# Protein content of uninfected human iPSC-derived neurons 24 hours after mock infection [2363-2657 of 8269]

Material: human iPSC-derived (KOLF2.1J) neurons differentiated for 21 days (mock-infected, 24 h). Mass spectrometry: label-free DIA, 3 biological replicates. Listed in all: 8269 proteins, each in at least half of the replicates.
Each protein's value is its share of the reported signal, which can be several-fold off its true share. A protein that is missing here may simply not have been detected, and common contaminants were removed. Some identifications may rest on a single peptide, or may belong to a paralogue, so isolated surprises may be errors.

PSD2 (PH and SEC7 domain-containing protein 2): 40 ppm; WASHC4 (WASH complex subunit 4): 40 ppm; HIBADH (3-hydroxyisobutyrate dehydrogenase, mitochondrial): 40 ppm; NDUFA6 (NADH dehydrogenase [ubiquinone] 1 alpha subcomplex subunit 6): 39 ppm; PDXDC2P/PDXDC1 (Putative pyridoxal-dependent decarboxylase domain-containing protein 2): 39 ppm; PIP4K2A (Phosphatidylinositol 5-phosphate 4-kinase type-2 alpha): 39 ppm; GPM6A (Neuronal membrane glycoprotein M6-a): 39 ppm; FAM3C (Protein FAM3C): 39 ppm; PTP4A1 (Protein tyrosine phosphatase type IVA 1): 39 ppm; PPFIA2 (Liprin-alpha-2): 39 ppm; TMLHE (Trimethyllysine dioxygenase, mitochondrial): 39 ppm; EFHD2 (EF-hand domain-containing protein D2): 39 ppm; USP47 (Ubiquitin carboxyl-terminal hydrolase 47): 39 ppm; SH2B2 (SH2B adapter protein 2): 39 ppm; CMIP (C-Maf-inducing protein): 39 ppm; HTATSF1 (17S U2 SnRNP complex component HTATSF1): 39 ppm; RBM12B (RNA-binding protein 12B): 39 ppm; HINT2 (Adenosine 5'-monophosphoramidase HINT2): 39 ppm; TMEM205 (Transmembrane protein 205): 39 ppm; ZFYVE1 (Zinc finger FYVE domain-containing protein 1): 39 ppm; HERC4 (Probable E3 ubiquitin-protein ligase HERC4): 39 ppm; MTMR1 (Phosphatidylinositol-3-phosphate phosphatase MTMR1): 39 ppm; CTSC (Dipeptidyl peptidase 1): 39 ppm; PPIG (Peptidyl-prolyl cis-trans isomerase G): 39 ppm; UPF2 (Regulator of nonsense transcripts 2): 39 ppm; IDH3G (Isocitrate dehydrogenase [NAD] subunit gamma, mitochondrial): 39 ppm; STRN (Striatin): 39 ppm.
ADAM10 (Disintegrin and metalloproteinase domain-containing protein 10): 39 ppm; DDX46 (Probable ATP-dependent RNA helicase DDX46): 39 ppm; ARFGAP1 (ADP-ribosylation factor GTPase-activating protein 1): 39 ppm; RMDN1 (Regulator of microtubule dynamics protein 1): 39 ppm; TMX2 (Thioredoxin-related transmembrane protein 2): 39 ppm; NDUFA7 (NADH dehydrogenase [ubiquinone] 1 alpha subcomplex subunit 7): 39 ppm; VPS13A (Intermembrane lipid transfer protein VPS13A): 39 ppm; NAPG (Gamma-soluble NSF attachment protein): 39 ppm; GFPT1 (Glutamine--fructose-6-phosphate aminotransferase [isomerizing] 1): 39 ppm; CSRP1 (Cysteine and glycine-rich protein 1): 39 ppm; SURF1 (Surfeit locus protein 1): 39 ppm; HBS1L (HBS1-like protein): 39 ppm; PGAP1 (GPI inositol-deacylase): 39 ppm; MRPL13 (Large ribosomal subunit protein uL13m): 39 ppm; MAT2B (Methionine adenosyltransferase 2 subunit beta): 39 ppm; XRN2 (5'-3' exoribonuclease 2): 39 ppm; ANK3 (Ankyrin-3): 39 ppm; NRCAM (Neuronal cell adhesion molecule): 38 ppm; PCDHGB6 (Protocadherin gamma-B6): 38 ppm; SDF2 (Stromal cell-derived factor 2): 38 ppm; PWP1 (Periodic tryptophan protein 1 homolog): 38 ppm; SACS (Sacsin): 38 ppm; CCAR1 (Cell division cycle and apoptosis regulator protein 1): 38 ppm; CD151 (CD151 antigen): 38 ppm; NQO2 (Ribosyldihydronicotinamide dehydrogenase [quinone]): 38 ppm; PSPH (Phosphoserine phosphatase): 38 ppm; CERS6 (Ceramide synthase 6): 38 ppm.
CAPNS2/CAPNS1 (Calpain small subunit 2): 38 ppm; GABRA3 (Gamma-aminobutyric acid receptor subunit alpha-3): 38 ppm; PCDHA3/PCDHA7/PCDHA6/… (Protocadherin alpha-3): 38 ppm; UBASH3A (Ubiquitin-associated and SH3 domain-containing protein A): 38 ppm; SLC8A2 (Sodium/calcium exchanger 2): 38 ppm; TTC9 (Tetratricopeptide repeat protein 9A): 38 ppm; RAP1GAP (Rap1 GTPase-activating protein 1): 38 ppm; WDR44 (WD repeat-containing protein 44): 38 ppm; DDX21 (Nucleolar RNA helicase 2): 38 ppm; PRMT2 (Protein arginine N-methyltransferase 2): 38 ppm; EXOC1 (Exocyst complex component 1): 38 ppm; EVL (Ena/VASP-like protein): 38 ppm; RPLP1 (Large ribosomal subunit protein P1): 38 ppm; GALE (UDP-glucose 4-epimerase): 38 ppm; PLEKHA5 (Pleckstrin homology domain-containing family A member 5): 38 ppm; SORCS2 (VPS10 domain-containing receptor SorCS2): 38 ppm; WASL (Actin nucleation-promoting factor WASL): 38 ppm; CCDC47 (PAT complex subunit CCDC47): 38 ppm; SHPK (Sedoheptulokinase): 38 ppm; MCCC2 (Methylcrotonoyl-CoA carboxylase beta chain, mitochondrial): 38 ppm; GALK1 (Galactokinase): 38 ppm; HTRA3/HTRA2 (Serine protease HTRA3): 38 ppm; MRPL4 (Large ribosomal subunit protein uL4m): 38 ppm; TRIM36 (E3 ubiquitin-protein ligase TRIM36): 38 ppm; CELF4 (CUGBP Elav-like family member 4): 38 ppm; PIP4P2 (Type 2 phosphatidylinositol 4,5-bisphosphate 4-phosphatase): 38 ppm; CLGN (Calmegin): 38 ppm.
NUDT2 (Bis(5'-nucleosyl)-tetraphosphatase [asymmetrical]): 38 ppm; EIF2A (Eukaryotic translation initiation factor 2A): 38 ppm; MRPS27 (Small ribosomal subunit protein mS27): 38 ppm; LCLAT1 (Lysocardiolipin acyltransferase 1): 38 ppm; TXLNA (Alpha-taxilin): 38 ppm; LSM7 (U6 snRNA-associated Sm-like protein LSm7): 38 ppm; CNN2 (Calponin-2): 38 ppm; LDAH (Lipid droplet-associated hydrolase): 38 ppm; DDX23 (Probable ATP-dependent RNA helicase DDX23): 38 ppm; RP2 (Protein XRP2): 38 ppm; EIF2B2 (Translation initiation factor eIF2B subunit beta): 37 ppm; RECQL (ATP-dependent DNA helicase Q1): 37 ppm; PRCP (Lysosomal Pro-X carboxypeptidase): 37 ppm; LMAN2L (VIP36-like protein): 37 ppm; TP53I3 (Quinone oxidoreductase PIG3): 37 ppm; CALU (Calumenin): 37 ppm; NECTIN2 (Nectin-2): 37 ppm; RFK (Riboflavin kinase): 37 ppm; OXA1L (Mitochondrial inner membrane protein OXA1L): 37 ppm; NDRG1 (Protein NDRG1): 37 ppm; TLE3/TLE2/TLE1/… (Transducin-like enhancer protein 3): 37 ppm; ATG3 (Ubiquitin-like-conjugating enzyme ATG3): 37 ppm; ARR3 (Arrestin-C): 37 ppm, detected in 2 of 3; NUP160 (Nuclear pore complex protein Nup160): 37 ppm; PRKAB1 (5'-AMP-activated protein kinase subunit beta-1): 37 ppm; MRPS33 (Small ribosomal subunit protein mS33): 37 ppm; PCNA (Proliferating cell nuclear antigen): 37 ppm.
MGST1 (Microsomal glutathione S-transferase 1): 37 ppm; VPS53 (Vacuolar protein sorting-associated protein 53 homolog): 37 ppm; ARHGEF12 (Rho guanine nucleotide exchange factor 12): 37 ppm; BTBD17 (BTB/POZ domain-containing protein 17): 37 ppm; ARMCX2 (Armadillo repeat-containing X-linked protein 2): 37 ppm; NDUFB5 (NADH dehydrogenase [ubiquinone] 1 beta subcomplex subunit 5, mitochondrial): 37 ppm; LIN7A (Protein lin-7 homolog A): 37 ppm; PLXNB1 (Plexin-B1): 37 ppm; PRKAR1A (cAMP-dependent protein kinase type I-alpha regulatory subunit): 37 ppm; MRPL46 (Large ribosomal subunit protein mL46): 37 ppm; SRGAP1/SRGAP2B (SLIT-ROBO Rho GTPase-activating protein 1): 37 ppm; PCDH1 (Protocadherin-1): 37 ppm; PYCR2 (Pyrroline-5-carboxylate reductase 2): 37 ppm; MRRF (Ribosome-recycling factor, mitochondrial): 37 ppm; FECH (Ferrochelatase, mitochondrial): 37 ppm; FBXO22 (F-box only protein 22): 37 ppm; STK24/STK26 (Serine/threonine-protein kinase 24): 37 ppm; TKFC (Triokinase/FMN cyclase): 37 ppm; NDUFAB1 (Acyl carrier protein, mitochondrial): 37 ppm; PDPK1 (3-phosphoinositide-dependent protein kinase 1): 37 ppm; TSPAN31/TSPAN13 (Tetraspanin-31): 37 ppm; RPS6KB1 (Ribosomal protein S6 kinase beta-1): 37 ppm; PC (Pyruvate carboxylase, mitochondrial): 37 ppm; RIMS2 (Regulating synaptic membrane exocytosis protein 2): 37 ppm; NECAB2 (N-terminal EF-hand calcium-binding protein 2): 36 ppm; TAF15 (TATA-binding protein-associated factor 2N): 36 ppm; SON (Protein SON): 36 ppm.
EMD (Emerin): 36 ppm; RAB4B (Ras-related protein Rab-4B): 36 ppm; GBE1 (1,4-alpha-glucan-branching enzyme): 36 ppm; ATP5F1D (ATP synthase F(1) complex subunit delta, mitochondrial): 36 ppm; PLGRKT (Plasminogen receptor (KT)): 36 ppm; PLCL2 (Inactive phospholipase C-like protein 2): 36 ppm; RRM1 (Ribonucleoside-diphosphate reductase large subunit): 36 ppm; DYRK1A/DYRK1B (Dual specificity tyrosine-phosphorylation-regulated kinase 1A): 36 ppm; LRRFIP2 (Leucine-rich repeat flightless-interacting protein 2): 36 ppm; DBT (Lipoamide acyltransferase component of branched-chain alpha-keto acid dehydrogenase complex, mitochondrial): 36 ppm; KPNA1 (Importin subunit alpha-5): 36 ppm; TPR (Nucleoprotein TPR): 36 ppm; BPNT2 (Golgi-resident adenosine 3',5'-bisphosphate 3'-phosphatase): 36 ppm; TOMM40L (Mitochondrial import receptor subunit TOM40B): 36 ppm; SNRPB2 (U2 small nuclear ribonucleoprotein B''): 36 ppm; RAP1GAP2 (Rap1 GTPase-activating protein 2): 36 ppm; ALG9 (Alpha-1,2-mannosyltransferase ALG9): 36 ppm; DAPK1 (Death-associated protein kinase 1): 36 ppm; EEFSEC (Selenocysteine-specific elongation factor): 36 ppm; ACADSB (Short/branched chain specific acyl-CoA dehydrogenase, mitochondrial): 36 ppm; VPS33B (Vacuolar protein sorting-associated protein 33B): 36 ppm; PCDHB3/PCDHB2 (Protocadherin beta-3): 36 ppm; TIA1 (Cytotoxic granule associated RNA binding protein TIA1): 36 ppm; KATNB1 (Katanin p80 WD40 repeat-containing subunit B1): 36 ppm; NXF1 (Nuclear RNA export factor 1): 36 ppm; C2CD4C (C2 calcium-dependent domain-containing protein 4C): 36 ppm; PPP6C (Serine/threonine-protein phosphatase 6 catalytic subunit): 36 ppm.
TBRG4 (FAST kinase domain-containing protein 4): 36 ppm; MRPL9 (Large ribosomal subunit protein bL9m): 36 ppm; PPP1R1A (Protein phosphatase 1 regulatory subunit 1A): 36 ppm; GRSF1 (G-rich sequence factor 1): 36 ppm; NACAD (NAC-alpha domain-containing protein 1): 36 ppm; ARSB (Arylsulfatase B): 36 ppm; M (Matrix protein 1) from Influenza A virus: 36 ppm, detected in 2 of 3; NDUFAF2 (NADH dehydrogenase [ubiquinone] 1 alpha subcomplex assembly factor 2): 36 ppm; SSR3 (Translocon-associated protein subunit gamma): 36 ppm; EXOC8 (Exocyst complex component 8): 36 ppm; SRP19 (Signal recognition particle 19 kDa protein): 36 ppm; TRAPPC2L (Trafficking protein particle complex subunit 2-like protein): 36 ppm; GOLGA2 (Golgin subfamily A member 2): 36 ppm; CHMP7 (Charged multivesicular body protein 7): 36 ppm; CRBN (Protein cereblon): 36 ppm; SNX9 (Sorting nexin-9): 36 ppm; SORT1 (Sortilin): 36 ppm; UBXN6 (UBX domain-containing protein 6): 35 ppm; DNAJC13 (DnaJ homolog subfamily C member 13): 35 ppm; DOCK3 (Dedicator of cytokinesis protein 3): 35 ppm; AGRN (Agrin): 35 ppm; COPS8 (COP9 signalosome complex subunit 8): 35 ppm; UQCC1 (Ubiquinol-cytochrome c reductase complex assembly factor 1): 35 ppm; AP5Z1 (AP-5 complex subunit zeta-1): 35 ppm; SMAD4 (Mothers against decapentaplegic homolog 4): 35 ppm; FIP1L1 (Pre-mRNA 3'-end-processing factor FIP1): 35 ppm; RAPGEF3/RAPGEF4 (Rap guanine nucleotide exchange factor 3): 35 ppm.
NAT10 (RNA cytidine acetyltransferase): 35 ppm; GGA3 (ADP-ribosylation factor-binding protein GGA3): 35 ppm; RMND1 (Required for meiotic nuclear division protein 1 homolog): 35 ppm; LDB1 (LIM domain-binding protein 1): 35 ppm; ITGA7 (Integrin alpha-7): 35 ppm; RMDN3 (Regulator of microtubule dynamics protein 3): 35 ppm; SEC23IP (SEC23-interacting protein): 35 ppm; HSPBP1 (Hsp70-binding protein 1): 35 ppm; PNPLA8 (Calcium-independent phospholipase A2-gamma): 35 ppm; FN3KRP (Ketosamine-3-kinase): 35 ppm; PALLD (Palladin): 35 ppm; RALGAPA1 (Ral GTPase-activating protein subunit alpha-1): 35 ppm; MPP3 (MAGUK p55 subfamily member 3): 35 ppm; METAP2 (Methionine aminopeptidase 2): 35 ppm; MAP4K5 (Mitogen-activated protein kinase kinase kinase kinase 5): 35 ppm; TJP1 (Tight junction protein 1): 35 ppm; RALBP1 (RalA-binding protein 1): 35 ppm; ASPSCR1 (Tether containing UBX domain for GLUT4): 35 ppm; AP3S2 (AP-3 complex subunit sigma-2): 35 ppm; SARS2 (Serine--tRNA ligase, mitochondrial): 35 ppm; GLUL (Glutamine synthetase): 35 ppm; TPD52L1 (Tumor protein D53): 35 ppm; TTYH3 (Protein tweety homolog 3): 35 ppm; GRWD1 (Glutamate-rich WD repeat-containing protein 1): 35 ppm; TACO1 (Translational activator of cytochrome c oxidase 1): 35 ppm; SLC12A5 (Solute carrier family 12 member 5): 35 ppm; PGM3 (Phosphoacetylglucosamine mutase): 35 ppm.
NF1 (Neurofibromin): 35 ppm; VSNL1 (Visinin-like protein 1): 35 ppm; RAPGEF1 (Rap guanine nucleotide exchange factor 1): 35 ppm; ATG4B (Cysteine protease ATG4B): 35 ppm; UNC13B (Protein unc-13 homolog B): 35 ppm; ZC3H15 (Zinc finger CCCH domain-containing protein 15): 35 ppm; LIG3 (DNA ligase 3): 35 ppm; USP12 (Ubiquitin carboxyl-terminal hydrolase 12): 35 ppm; ZNF638 (Zinc finger protein 638): 35 ppm; MRPL45 (Large ribosomal subunit protein mL45): 35 ppm; ARRB2 (Beta-arrestin-2): 35 ppm; TBC1D17 (TBC1 domain family member 17): 35 ppm; FBXO44 (F-box only protein 44): 35 ppm; CARMIL2 (Capping protein, Arp2/3 and myosin-I linker protein 2): 35 ppm; ADAP1 (Arf-GAP with dual PH domain-containing protein 1): 35 ppm; ATG7 (Ubiquitin-like modifier-activating enzyme ATG7): 35 ppm; MFGE8 (Lactadherin): 35 ppm; B3GAT2/B3GAT3 (Galactosylgalactosylxylosylprotein 3-beta-glucuronosyltransferase 2): 35 ppm; TNIK (TRAF2 and NCK-interacting protein kinase): 35 ppm; EIF2AK2 (Interferon-induced, double-stranded RNA-activated protein kinase): 35 ppm; MRPS25 (Small ribosomal subunit protein mS25): 35 ppm; FAHD2A/FAHD2B (Oxaloacetate tautomerase FAHD2A, mitochondrial): 34 ppm; JAGN1 (Protein jagunal homolog 1): 34 ppm; TOM1 (Target of Myb1 membrane trafficking protein): 34 ppm; NUDT16 (U8 snoRNA-decapping enzyme): 34 ppm; MRPS23 (Small ribosomal subunit protein mS23): 34 ppm; STK32C (Serine/threonine-protein kinase 32C): 34 ppm.
APBA1/APBA2 (Amyloid-beta A4 precursor protein-binding family A member 1): 34 ppm; HTT (Huntingtin): 34 ppm; CCZ1B/CCZ1 (Vacuolar fusion protein CCZ1 homolog B): 34 ppm; PPP4R1 (Serine/threonine-protein phosphatase 4 regulatory subunit 1): 34 ppm; EMC2 (ER membrane protein complex subunit 2): 34 ppm; PDPR (Pyruvate dehydrogenase phosphatase regulatory subunit, mitochondrial): 34 ppm; TRAPPC2B/TRAPPC2 (Trafficking protein particle complex subunit 2B): 34 ppm; ANKS1A (Ankyrin repeat and SAM domain-containing protein 1A): 34 ppm; CLINT1 (Clathrin interactor 1): 34 ppm; SRPRA (Signal recognition particle receptor subunit alpha): 34 ppm; TPM1 (Tropomyosin alpha-1 chain): 34 ppm; MRPL34 (Large ribosomal subunit protein bL34m): 34 ppm; TMEM132E (Transmembrane protein 132E): 34 ppm; YLPM1 (YLP motif-containing protein 1): 34 ppm; OLFM1 (Noelin): 34 ppm; NDUFS8 (NADH dehydrogenase [ubiquinone] iron-sulfur protein 8, mitochondrial): 34 ppm; SPCS1 (Signal peptidase complex subunit 1): 34 ppm; MSH6 (DNA mismatch repair protein Msh6): 34 ppm; NHP2 (H/ACA ribonucleoprotein complex subunit 2): 34 ppm; SLC39A10 (Zinc transporter ZIP10): 34 ppm; PTS (6-pyruvoyl tetrahydrobiopterin synthase): 34 ppm; BCKDHA (2-oxoisovalerate dehydrogenase subunit alpha, mitochondrial): 34 ppm; SLC9A6 (Sodium/hydrogen exchanger 6): 34 ppm; PXN (Paxillin): 34 ppm; LRRC8A (Volume-regulated anion channel subunit LRRC8A): 34 ppm; UBP1 (Upstream-binding protein 1): 34 ppm; PI4K2A (Phosphatidylinositol 4-kinase type 2-alpha): 34 ppm.
OSGEP (tRNA N6-adenosine threonylcarbamoyltransferase): 34 ppm; DNAJB5 (DnaJ homolog subfamily B member 5): 34 ppm; VAV3 (Guanine nucleotide exchange factor VAV3): 34 ppm; MRPL44 (Large ribosomal subunit protein mL44): 34 ppm; PCSK1 (Neuroendocrine convertase 1): 34 ppm; HIP1R (Huntingtin-interacting protein 1-related protein): 34 ppm; SHPRH (E3 ubiquitin-protein ligase SHPRH): 34 ppm; OSBPL11 (Oxysterol-binding protein-related protein 11): 34 ppm; EIF4E2 (Eukaryotic translation initiation factor 4E type 2): 34 ppm; QTRT1 (Queuine tRNA-ribosyltransferase catalytic subunit 1): 34 ppm; DIS3 (Exosome complex exonuclease RRP44): 34 ppm; PLXNA3 (Plexin-A3): 34 ppm; BAG1 (BAG family molecular chaperone regulator 1): 34 ppm; KSR2/KSR1 (Kinase suppressor of Ras 2): 34 ppm; BABAM2 (BRISC and BRCA1-A complex member 2): 34 ppm; STAT1 (Signal transducer and activator of transcription 1-alpha/beta): 34 ppm; OXR1 (Oxidation resistance protein 1): 34 ppm; WDFY3 (WD repeat and FYVE domain-containing protein 3): 33 ppm; KDELR1 (ER lumen protein-retaining receptor 1): 33 ppm; RMC1 (Regulator of MON1-CCZ1 complex): 33 ppm; SLC25A20 (Mitochondrial carnitine/acylcarnitine carrier protein): 33 ppm; SCRIB (Protein scribble homolog): 33 ppm; CAMSAP3 (Calmodulin-regulated spectrin-associated protein 3): 33 ppm; EPS15L1 (Epidermal growth factor receptor substrate 15-like 1): 33 ppm; SCYL1 (N-terminal kinase-like protein): 33 ppm.